== Mus musculus Fructose-bisphosphate aldolase A (Aldoa) (entries 1 to 250 of 751) ==

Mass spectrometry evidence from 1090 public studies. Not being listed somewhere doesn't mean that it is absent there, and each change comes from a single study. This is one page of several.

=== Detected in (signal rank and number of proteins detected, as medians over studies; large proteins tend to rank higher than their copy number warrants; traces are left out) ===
* rectus femoris muscle [rank 2 of 2700 (1 study)]
* cone photoreceptors [rank 3 of 1100 (1 study)]
* rod photoreceptors [rank 3 of 1100 (1 study)]
* immortalized bone marrow-derived macrophages [rank 7 of 4400 (5 studies, 6 to 15)]
* quadriceps muscle [rank 6 of 3100 (3 studies, 4 to 13)]
* gastrocnemius muscle [rank 6 of 2300 (8 studies, middle half 5 to 9)]
* frontal cortex [rank 9 of 4200 (3 studies, 7 to 17)]
* CGR8 cells [rank 11 of 6000 (1 study)]
* cultured hippocampal neurons [rank 10 of 4400 (1 study)]
* osteoclasts [rank 9 of 3400 (1 study)]
* triceps brachii muscle [rank 7 of 2000 (1 study)]
* tibialis anterior muscle [rank 7 of 1900 (4 studies, 4 to 12)]
* RIL-175 cells [rank 7 of 1900 (1 study)]
* cultured microglia [rank 14 of 7000 (1 study)]
* midbrain [rank 12 of 5100 (1 study)]
* skeletal muscle [rank 10 of 3000 (18 studies, middle half 7 to 20)]
* gonadal adipose tissue [rank 14 of 6400 (1 study)]
* Th2 cells [rank 15 of 7200 (2 studies, 10 to 20)]
* monocytic MDSCs [rank 8 of 1900 (1 study)]
* immortalized macrophages [rank 11 of 3400 (2 studies, 2 to 20)]
* BV-2 cells [rank 15 of 6000 (5 studies, 5 to 19)]
* cortico-hippocampal neurons [rank 12 of 3800 (1 study)]
* Ba/F3 cells [rank 14 of 4900 (3 studies, 10 to 20)]
* extensor digitorum longus muscle [rank 12 of 3400 (2 studies, 10 to 15)]
* prefrontal cortex [rank 16 of 5600 (4 studies, 9 to 19)]
* cytotoxic T cells [rank 18 of 6600 (5 studies, 7 to 22)]
* hippocampal graft (Homo sapiens with Mus musculus) [rank 20 of 7600 (1 study)]
* subcutaneous adipose tissue [rank 18 of 6200 (2 studies, 9 to 28)]
* EpH4 cells [rank 10 of 1800 (1 study)]
* muscle [rank 14 of 3500 (3 studies, 10 to 14)]
* muscle-tendon junction [rank 14 of 3400 (1 study)]
* cancer-associated fibroblasts [rank 18 of 5500 (1 study)]
* diaphragm [rank 19 of 6100 (1 study)]
* RAW264.7 cells (Mus musculus with Streptococcus suis) [rank 13 of 2800 (1 study)]
* striatum [rank 17 of 4700 (11 studies, middle half 12 to 24)]
* pancreatic cancer organoids [rank 18 of 5100 (1 study)]
* γδT17 cells [rank 20 of 6100 (1 study)]
* hippocampus [rank 16 of 4000 (50 studies, middle half 10 to 27)]
* retinal progenitor cells [rank 18 of 4700 (1 study)]
* cerebral cortex [rank 18 of 4400 (16 studies, middle half 12 to 30)]
* BMA3.1A7 cells [rank 20 of 5500 (1 study)]
* activated splenocytes [rank 20 of 5000 (1 study)]
* IMG microglial cells [rank 25 of 7700 (2 studies, 4 to 46)]
* corpus callosum [rank 20 of 5100 (2 studies, 12 to 29)]
* Purkinje cells [rank 15 of 2600 (1 study)]
* lung tumor [rank 22 of 5500 (1 study)]
* pericytes [rank 21 of 5000 (1 study)]
* bone marrow-derived dendritic cells (Mus musculus with Murine coronavirus) [rank 15 of 2600 (1 study)]
* AML cells [rank 23 of 5600 (1 study)]
* B16 cells [rank 23 of 5600 (1 study)]
* pluripotent stem cells [rank 26 of 7000 (1 study)]
* dentate gyrus [rank 20 of 3800 (2 studies, 19 to 20)]
* flexor digitorum brevis muscle [rank 13 of 1700 (1 study)]
* left atrium [rank 24 of 5300 (2 studies, 12 to 35)]
* motor cortex [rank 15 of 2100 (1 study)]
* bone marrow-derived macrophages [rank 20 of 3600 (13 studies, middle half 19 to 24)]
* right atrium [rank 25 of 5500 (2 studies, 14 to 36)]
* cortex [rank 17 of 2500 (5 studies, 5 to 56)]
* RAW264.7 cells [rank 21 of 3800 (6 studies, 6 to 710)]
* cardiac outflow tract [rank 27 of 6200 (1 study)]
* lymph node T cells [rank 29 of 7000 (1 study)]
* neural retina [rank 28 of 6200 (2 studies, 21 to 34)]
* posterior presomitic mesoderm [rank 30 of 7400 (1 study)]
* bone marrow-derived dendritic cells [rank 19 of 2900 (2 studies, 14 to 24)]
* hippocampal CA pyramidal cell layer [rank 22 of 3800 (1 study)]
* colonic mucus [rank 14 of 1500 (1 study)]
* blood progenitor cells [rank 33 of 8300 (1 study)]
* gastruloids [rank 26 of 5000 (1 study)]
* hypothalamus [rank 23 of 3900 (9 studies, middle half 12 to 38)]
* intestinal organoids [rank 25 of 4600 (3 studies, 14 to 120)]
* retina [rank 20 of 3000 (16 studies, middle half 14 to 26)]
* peritoneal mast cells [rank 26 of 4700 (1 study)]
* forebrain excitatory neurons [rank 26 of 4700 (1 study)]
* adipose tissue [rank 31 of 6500 (1 study)]
* hippocampal neurons [rank 33 of 7300 (2 studies, 16 to 50)]
* preosteoclasts [rank 29 of 5600 (1 study)]
* hematopoietic progenitor cells [rank 32 of 6600 (1 study)]
* neuroblastoma tumor [rank 36 of 8200 (2 studies, 20 to 52)]
* brain [rank 26 of 4400 (48 studies, middle half 17 to 42)]
* bEnd.3 cells [rank 30 of 5300 (2 studies, 22 to 37)]
* bone marrow inflammatory monocytes [rank 33 of 6700 (1 study)]
* T-cell blasts [rank 26 of 4100 (1 study)]
* bone marrow monocytes [rank 26 of 4100 (1 study)]
* bone marrow-derived macrophages (Mus musculus with Mycobacterium avium) [rank 19 of 2100 (1 study)]
* C2C12 cells [rank 35 of 7200 (1 study)]
* cecum [rank 27 of 4200 (1 study)]
* brainstem [rank 30 of 5000 (2 studies, 22 to 37)]
* ML-1 cells [rank 36 of 7000 (1 study)]
* Hoxb8-derived macrophages [rank 31 of 5100 (2 studies, 16 to 46)]
* large intestine [rank 37 of 7300 (1 study)]
* activated T cells [rank 21 of 2300 (1 study)]
* MPC3 cells [rank 23 of 2500 (1 study)]
* CD8+ T cells [rank 37 of 6500 (15 studies, middle half 24 to 77)]
* visceral adipose tissue [rank 36 of 6300 (2 studies, 29 to 44)]
* CD4+ T cells [rank 36 of 6100 (9 studies, middle half 25 to 66)]
* muscle satellite cells [rank 24 of 2700 (1 study)]
* proximal colon [rank 36 of 5900 (1 study)]
* hepatoma cells [rank 45 of 8600 (1 study)]
* soleus muscle [rank 25 of 2500 (8 studies, middle half 11 to 30)]
* lymph node fibroblastic reticular cells [rank 26 of 2800 (1 study)]
* head [rank 38 of 5800 (1 study)]
* mixed forebrain culture [rank 30 of 3300 (1 study)]
* dentate gyrus granule cell layer [rank 32 of 3700 (1 study)]
* mini-oocytes [rank 41 of 6000 (1 study)]
* left ventricle [rank 36 of 4600 (7 studies, 18 to 110)]
* liver sinusoidal endothelial cells [rank 43 of 6500 (1 study)]
* right ventricle [rank 37 of 4800 (4 studies, 20 to 51)]
* kidney abscess (Mus musculus with Staphylococcus aureus) [rank 25 of 2100 (1 study)]
* MutuDC cells [rank 44 of 6400 (1 study)]
* brown adipose tissue [rank 34 of 3800 (12 studies, middle half 21 to 53)]
* subcutaneous white adipose tissue [rank 43 of 6100 (3 studies, 18 to 200)]
* abscess interface (Mus musculus with Staphylococcus aureus) [rank 26 of 2200 (1 study)]
* spinal cord macrophages [rank 51 of 8400 (1 study)]
* lung adenocarcinoma cells [rank 42 of 5500 (1 study)]
* peritoneal exudate cells [rank 39 of 4700 (1 study)]
* mast cells [rank 46 of 6600 (1 study)]
* nucleus pulposus [rank 37 of 4300 (1 study)]
* gonadal white adipocytes [rank 50 of 7600 (1 study)]
* olfactory bulb [rank 35 of 3600 (3 studies, 8 to 37)]
* paw skin [rank 48 of 6900 (2 studies, 34 to 63)]
* back skin [rank 35 of 3600 (1 study)]
* tenocytes [rank 46 of 6200 (1 study)]
* Hoxb8-FL cells [rank 30 of 2600 (1 study)]
* epididymal white adipose tissue [rank 41 of 4800 (5 studies, 11 to 75)]
* heart left ventricle [rank 30 of 2500 (8 studies, middle half 25 to 72)]
* sciatic nerve [rank 48 of 6400 (5 studies, 22 to 69)]
* anterior presomitic mesoderm [rank 52 of 7500 (1 study)]
* cortical thymic epithelial cells [rank 33 of 2900 (1 study)]
* ear dermis [rank 27 of 2000 (1 study)]
* ventral tegmental area [rank 35 of 3200 (1 study)]
* LSK hematopoietic stem and progenitor cells [rank 24 of 1500 (1 study)]
* alveolar macrophages [rank 39 of 4000 (1 study)]
* natural killer cells [rank 42 of 4600 (2 studies, 35 to 49)]
* leukemia stem cells [rank 49 of 6100 (2 studies, 44 to 54)]
* nucleus accumbens [rank 26 of 1700 (4 studies, 19 to 36)]
* heart infarct border zone [rank 34 of 2900 (1 study)]
* LM3 cells [rank 48 of 5800 (1 study)]
* plantaris muscle [rank 11 of 300 (1 study)]
* cochlea [rank 23 of 1300 (1 study)]
* kidney tubules [rank 50 of 6100 (2 studies, 40 to 61)]
* pancreatic cancer cells [rank 55 of 7100 (1 study)]
* medial prefrontal cortex [rank 32 of 2400 (1 study)]
* pulmonary artery smooth muscle cells [rank 31 of 2200 (1 study)]
* distal colon [rank 51 of 6000 (1 study)]
* cortical projection neurons [rank 25 of 1400 (1 study)]
* somites [rank 58 of 7500 (1 study)]
* thalamus [rank 48 of 5200 (2 studies, 28 to 69)]
* caudate putamen [rank 26 of 1500 (1 study)]
* spermatogonia [rank 52 of 5900 (2 studies, 50 to 55)]
* embryonic stem cells [rank 48 of 4900 (26 studies, middle half 28 to 81)]
* cerebellum [rank 40 of 3400 (13 studies, middle half 26 to 53)]
* Pfa1 cells [rank 44 of 4100 (1 study)]
* spinal cord [rank 40 of 3300 (6 studies, 16 to 47)]
* activated B cells [rank 62 of 7800 (2 studies, 57 to 66)]
* 3T3-L1 adipocytes [rank 38 of 3000 (1 study)]
* medial forebrain bundle [rank 27 of 1500 (1 study)]
* Th17 cells [rank 48 of 4600 (2 studies, 10 to 86)]
* back skin dermis [rank 31 of 1900 (1 study)]
* fetal liver HSPCs [rank 44 of 3800 (1 study)]
* muscle stem cells [rank 55 of 5900 (2 studies, 48 to 62)]
* lung fibroblasts [rank 61 of 7100 (1 study)]
* small cell lung cancer cells [rank 55 of 5700 (1 study)]
* Neuro-2a cells [rank 52 of 5200 (4 studies, 48 to 65)]
* lung tumor-derived cells [rank 31 of 1800 (1 study)]
* kidney cortex [rank 31 of 1800 (1 study)]
* NIH-3T3 cells [rank 48 of 4100 (10 studies, middle half 31 to 58)]
* glomeruli [rank 74 of 9700 (1 study)]
* forebrain [rank 52 of 4700 (2 studies, 7 to 97)]
* heart [rank 43 of 3200 (39 studies, middle half 32 to 64)]
* primary neurons [rank 54 of 5000 (2 studies, 28 to 80)]
* Hoxb8 progenitor cells [rank 53 of 4800 (1 study)]
* embryo [rank 57 of 5400 (2 studies, 18 to 96)]
* ovary [rank 66 of 6900 (2 studies, 51 to 81)]
* iKras PDAC cells [rank 57 of 5100 (1 study)]
* macrophages [rank 59 of 5500 (2 studies, 19 to 99)]
* lung neutrophils [rank 50 of 4000 (2 studies, 39 to 62)]
* Hoxb8-derived neutrophils [rank 50 of 3900 (1 study)]
* neural progenitor cells [rank 39 of 2400 (3 studies, 25 to 160)]
* tail tendon [rank 39 of 2300 (1 study)]
* cortical cultures (Mus musculus with Human alphaherpesvirus 1) [rank 52 of 4100 (1 study)]
* dorsal root ganglion [rank 73 of 7900 (3 studies, 42 to 76)]
* stomach [rank 74 of 7700 (3 studies, 50 to 99)]
* C2C12 myoblasts [rank 35 of 1700 (1 study)]
* ventral mesencephalon [rank 33 of 1500 (1 study)]
* mesangial cells [rank 51 of 3500 (1 study)]
* spinal cord neural stem cells [rank 64 of 5400 (1 study)]
* splenic marginal zone B cells [rank 62 of 4900 (1 study)]
* colon [rank 52 of 3400 (11 studies, middle half 42 to 61)]
* embryonic heart ventricle [rank 20 of 500 (1 study)]
* marginal zone B cells [rank 63 of 4900 (1 study)]
* glomerular endothelial cells [rank 57 of 4000 (1 study)]
* GT1-7 cells [rank 55 of 3700 (1 study)]
* T cells [rank 65 of 5100 (4 studies, 16 to 140)]
* AML12 cells [rank 59 of 4100 (3 studies, 37 to 63)]
* kidney medullary cells [rank 62 of 4200 (1 study)]
* glomerulus [rank 62 of 4200 (5 studies, 34 to 430)]
* circle of Willis [rank 61 of 4000 (1 study)]
* peritoneal macrophages [rank 80 of 6800 (1 study)]
* germinal vesicle oocytes [rank 60 of 3800 (2 studies, 54 to 65)]
* blood basophils [rank 59 of 3700 (1 study)]
* bone marrow [rank 50 of 2600 (5 studies, 7 to 91)]
* kidney (Mus musculus with Mouse kidney parvovirus) [rank 45 of 2100 (1 study)]
* spleen T cells [rank 57 of 3300 (1 study)]
* PMJ2-R cells [rank 19 of 370 (1 study)]
* renal proximal tubule cells [rank 45 of 2000 (1 study)]
* cortical neurons [rank 70 of 4900 (9 studies, middle half 65 to 95)]
* MIN6 cells [rank 76 of 5600 (2 studies, 24 to 130)]
* skin fibroblasts [rank 75 of 5400 (1 study)]
* full-grown oocytes [rank 58 of 3200 (2 studies, 56 to 60)]
* reprogrammed hepatocytes [rank 64 of 3800 (1 study)]
* MC3T3 cells [rank 23 of 480 (1 study)]
* B cells [rank 82 of 6000 (3 studies, 65 to 100)]
* spleen B cells [rank 82 of 5900 (2 studies, 64 to 100)]
* granulosa cells [rank 61 of 3200 (1 study)]
* Y1 cells [rank 63 of 3400 (1 study)]
* orthotopic ovarian tumor [rank 33 of 930 (1 study)]
* lens [rank 60 of 3100 (2 studies, 59 to 61)]
* TtT/GF cells [rank 48 of 2000 (1 study)]
* testis [rank 79 of 5200 (9 studies, middle half 73 to 120)]
* NCU10K cells [rank 66 of 3600 (1 study)]
* prostate [rank 62 of 3100 (2 studies, 55 to 68)]
* pelvis [rank 87 of 6100 (1 study)]
* spleen [rank 87 of 6100 (11 studies, middle half 62 to 120)]
* Renca cells [rank 34 of 920 (1 study)]
* B16-F10 cells [rank 97 of 7400 (1 study)]
* induced regulatory T cells [rank 70 of 3800 (1 study)]
* activated CD4+ T cells [rank 78 of 4600 (2 studies, 74 to 82)]
* LLC cells [rank 85 of 5500 (1 study)]
* CLU177 cells [rank 74 of 4100 (1 study)]
* mammary tumor cells [rank 62 of 2800 (2 studies, 21 to 100)]
* blood myeloid cells [rank 91 of 6000 (1 study)]
* neural stem cells [rank 70 of 3600 (4 studies, 41 to 210)]
* sublingual gland [rank 74 of 3900 (1 study)]
* blastocyst [rank 77 of 4200 (5 studies, 48 to 91)]
* calvarial osteoblasts [rank 84 of 4800 (1 study)]
* intestinal epithelial cells [rank 100 of 7300 (1 study)]
* intestine [rank 82 of 4500 (3 studies, 40 to 110)]
* ileum [rank 76 of 3800 (2 studies, 62 to 90)]
* bone marrow neutrophils [rank 76 of 3700 (4 studies, 22 to 150)]
* forearm bone [rank 99 of 6400 (1 study)]
* suprachiasmatic nucleus [rank 48 of 1500 (1 study)]
* jejunum [rank 84 of 4500 (4 studies, 55 to 120)]
* myeloid-derived suppressor cells [rank 23 of 340 (1 study)]
* embryonic fibroblasts [rank 87 of 4800 (26 studies, middle half 60 to 120)]
* pancreatic islets [rank 94 of 5500 (7 studies, 45 to 350)]
* colon enterocytes [rank 49 of 1500 (1 study)]
* kidney glomerulus [rank 120 of 8800 (1 study)]
* astrocytes [rank 100 of 6800 (2 studies, 98 to 110)]
* MH22a cells [rank 100 of 6300 (1 study)]
* colon absorptive progenitor cells [rank 53 of 1600 (1 study)]